AAO3, Abscisic-aldehyde oxidase, Arabidopsis thaliana

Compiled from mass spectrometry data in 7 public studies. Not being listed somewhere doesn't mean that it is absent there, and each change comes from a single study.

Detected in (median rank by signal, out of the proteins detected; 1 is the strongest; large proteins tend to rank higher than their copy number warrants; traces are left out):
  embryo — no. 1100 of 1900 (1 study)
  root — no. 2500 of 7300 (2 studies, 1200 to 3700)
  whole plant — no. 4200 of 7700 (2 studies, 3400 to 5000)
  seed — no. 5200 of 7800 (1 study)

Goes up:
  seeds of Arabidopsis thaliana accession Cvi-0 vs seeds of Arabidopsis thaliana accession Col-0; Cvi-0 vs Col-0, imbibed seeds, polysomal fraction: 2.5x (n=3)
  Arabidopsis thaliana Col-0 plants; carbon starvation vs control with carbon: 2.1x (n=4)
  Arabidopsis thaliana Col-0 plants; nitrogen starvation vs control with nitrogen: 1.7x (n=4)
  Arabidopsis thaliana plants; carbon starvation vs control with carbon, in atg5 knockout: 2x (n=4)
  Arabidopsis thaliana plants; nitrogen starvation vs control with nitrogen, in atg5 knockout: 3.5x (n=4); this study has 3 more such comparisons